SLC7A8 (Large neutral amino acids transporter small subunit 2) in Sus scrofa

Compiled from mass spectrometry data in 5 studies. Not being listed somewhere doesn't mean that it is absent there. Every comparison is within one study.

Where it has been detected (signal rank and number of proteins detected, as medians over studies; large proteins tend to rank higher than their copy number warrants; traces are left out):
  glomerulus: #590 of 1400 (1 study)
  kidney: #1100 of 3300 (1 study)
  jejunum: #2400 of 3500 (1 study)
  caudate nucleus: #3200 of 5100 (1 study)
  pituitary gland: #4400 of 6400 (1 study)